== Proteins co-purifying with TAP-tagged Lsm1 from Saccharomyces cerevisiae, compared with a total cell extract ==

Lsm1 is the subunit that defines the cytoplasmic Lsm1-7 ring, which binds the 3' ends of deadenylated mRNAs and, with Pat1, stimulates decapping. This study, however, found that for most yeast mRNAs decapping and degradation are largely independent of prior deadenylation. Lsm1 carrying a TAP tag was purified from yeast lysates on IgG-coated magnetic beads. Protein levels in the purified material are set against a separately measured total yeast protein extract, so the change reads as enrichment.

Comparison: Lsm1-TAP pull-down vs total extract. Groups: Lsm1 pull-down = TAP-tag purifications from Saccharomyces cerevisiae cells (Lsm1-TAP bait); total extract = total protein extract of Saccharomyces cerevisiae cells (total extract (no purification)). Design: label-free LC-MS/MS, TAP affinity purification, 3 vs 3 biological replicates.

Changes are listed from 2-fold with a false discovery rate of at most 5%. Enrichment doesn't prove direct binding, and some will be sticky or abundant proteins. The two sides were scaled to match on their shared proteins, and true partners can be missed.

Of 511 proteins tested, 94 were enriched.

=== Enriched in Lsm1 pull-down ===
Gene	Accession	Name	Fold change
LSM1	P47017	LSM1-LSM7 complex subunit LSM1	12000x
LSM2	P38203	LSM complex subunit LSM2	8200x
LSM6	Q06406	LSM complex subunit LSM6	5000x
DCP2	P53550	m7GpppN-mRNA hydrolase	4600x
PAT1	P25644	Deadenylation-dependent mRNA-decapping factor PAT1	4400x
LSM4	P40070	LSM complex subunit LSM4	4300x
NAM7	P30771	ATP-dependent helicase NAM7	970x
LSM5	P40089	LSM complex subunit LSM5	820x
DHH1	P39517	ATP-dependent RNA helicase DHH1	720x
DCP1	Q12517	mRNA-decapping enzyme subunit 1	420x
RRS1	Q08746	Regulator of ribosome biosynthesis	390x
PBY1	P38254	Probable tubulin--tyrosine ligase PBY1	340x
GIS2	P53849	Zinc finger protein GIS2	140x
SCD6	P45978	Protein SCD6	130x
OAF1	P39720	Oleate-activated transcription factor 1	120x
NPL3	Q01560	Serine/arginine (SR)-type shuttling mRNA binding protein NPL3	98x
RPP1A	P05318	Large ribosomal subunit protein P1A	98x
NOT5	Q12514	General negative regulator of transcription subunit 5	94x
UTP13	Q05946	U3 small nucleolar RNA-associated protein 13	77x
XRN1	P22147	5'-3' exoribonuclease 1	70x
HRB1	P38922	Serine/arginine (SR)-type shuttling mRNA binding protein HRB1	68x
DEF1	P35732	RNA polymerase II degradation factor 1	66x
REX4	Q08237	RNA exonuclease 4	64x
FOL2	P51601	GTP cyclohydrolase 1	60x
DET1	Q99288	Broad-range acid phosphatase DET1	49x
HRR25	P29295	Casein kinase I homolog HRR25	49x
GBP2	P25555	Serine/arginine (SR)-type shuttling mRNA binding protein GBP2	44x
DED1	P06634	ATP-dependent RNA helicase DED1	44x
SQT1	P35184	Ribosome assembly protein SQT1	41x
DYN1	P36022	Dynein heavy chain, cytoplasmic	40x
HRP1	Q99383	Nuclear polyadenylated RNA-binding protein 4	35x
NIP7	Q08962	60S ribosome subunit biogenesis protein NIP7	24x
RFA1	P22336	Replication factor A protein 1	18x
RPT1	P33299	26S proteasome regulatory subunit 7 homolog	16x
SUP35	P05453	Eukaryotic peptide chain release factor GTP-binding subunit	16x
HTB2/HTB1	P02294	Histone H2B.2	16x
CDC10	P25342	Cell division control protein 10	15x
ACL4	Q03771	Assembly chaperone of RPL4	15x
SSD1	P24276	Protein SSD1	14x
PSP2	P50109	Protein PSP2	13x
EBP2	P36049	rRNA-processing protein EBP2	13x
RPC40	P07703	DNA-directed RNA polymerases I and III subunit RPAC1	13x
RSC8	P43609	Chromatin structure-remodeling complex protein RSC8	11x
SGN1	P40561	RNA-binding protein SGN1	10x
TIF5	P38431	Eukaryotic translation initiation factor 5	9.9x
GAR1	P28007	H/ACA ribonucleoprotein complex subunit GAR1	9.2x
SFB3	P38810	SED5-binding protein 3	8.2x
SUB1	P54000	RNA polymerase II transcriptional coactivator SUB1	8.2x
RRB1	Q04225	Ribosome assembly protein RRB1	8x
RVB2	Q12464	RuvB-like protein 2	7.5x
SRO9	P25567	RNA-binding protein SRO9	7.2x
ENP2	P48234	Ribosome biogenesis protein ENP2	6.7x
FAP7	Q12055	Adenylate kinase isoenzyme 6 homolog FAP7	6.6x
PUB1	P32588	Nuclear and cytoplasmic polyadenylated RNA-binding protein PUB1	6.6x
CDC33	P07260	Eukaryotic translation initiation factor 4E	6.3x
UTP22	P53254	U3 small nucleolar RNA-associated protein 22	5.5x
ENT3	P47160	Epsin-3	5.4x
LSB3	P43603	LAS seventeen-binding protein 3	5.4x
EMG1	Q06287	Ribosomal RNA small subunit methyltransferase NEP1	5.3x
SMD3	P43321	Small nuclear ribonucleoprotein Sm D3	5x
PAB1	P04147	Polyadenylate-binding protein, cytoplasmic and nuclear	4.8x
SSA2	P10592	Heat shock protein SSA2	4.7x
MDH3	P32419	Malate dehydrogenase, peroxisomal	4.6x
TUF1	P02992	Elongation factor Tu, mitochondrial	4.1x
RPL5	P26321	Large ribosomal subunit protein uL18	3.8x
SSB1	P11484	Ribosome-associated molecular chaperone SSB1	3.8x
ABF2	Q02486	ARS-binding factor 2, mitochondrial	3.7x
SSA1	P10591	Heat shock protein SSA1	3.7x
NOP7	P53261	Pescadillo homolog	3.6x
HCA4	P20448	ATP-dependent RNA helicase HCA4	3.5x
TEF1	P02994	Elongation factor 1-alpha	3.4x
BRX1	Q08235	Ribosome biogenesis protein BRX1	2.9x
RBG1	P39729	Ribosome-interacting GTPase 1	2.7x
NOG1	Q02892	Nucleolar GTP-binding protein 1	2.7x
NOP12	Q08208	Nucleolar protein 12	2.6x

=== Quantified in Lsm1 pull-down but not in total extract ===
Gene	Accession	Protein	Replicates detected
LSM7	P53905	LSM complex subunit LSM7	3/3
EDC3	P39998	Enhancer of mRNA-decapping protein 3	3/3
TSL1	P38427	Trehalose synthase complex regulatory subunit TSL1	3/3
SNF2	P22082	Transcription regulatory protein SNF2	3/3
MCY1	P53206	Putative mitochondrial cysteine synthase	3/3
RPS29B	P41058	Small ribosomal subunit protein uS14B	3/3
HHT1	P61830	Histone H3	3/3
NHP2	P32495	H/ACA ribonucleoprotein complex subunit NHP2	3/3
HSF1	P10961	Heat shock transcription factor	3/3
RIM1	P32445	Single-stranded DNA-binding protein RIM1, mitochondrial	3/3
ESF1	Q06344	Pre-rRNA-processing protein ESF1	3/3
EBS1	Q03466	Nonsense-mediated mRNA decay factor EBS1	3/3
CBC2	Q08920	Nuclear cap-binding protein subunit 2	3/3
BIK1	P11709	Nuclear fusion protein BIK1	3/3
RPB5	P20434	DNA-directed RNA polymerases I, II, and III subunit RPABC1	3/3
MGE1	P38523	GrpE protein homolog, mitochondrial	3/3
RCL1	Q08096	rRNA processing protein RCL1	3/3
LSM12	P38828	Protein LSM12	3/3
RPB8	P20436	DNA-directed RNA polymerases I, II, and III subunit RPABC3	3/3

Lsm1 itself leads the list, followed by the other ring subunits Lsm2, Lsm4, Lsm5 and Lsm6, with Lsm7 seen only in the purification, and by Pat1, Dcp2, Dcp1, Dhh1 and Edc3. The NMD helicase Upf1 (NAM7) is enriched nearly a thousand-fold. Because the purification was not treated with nuclease, some partners, such as the shuttling SR-like mRNA-binding proteins Npl3, Hrb1 and Gbp2, may be linked through shared mRNA.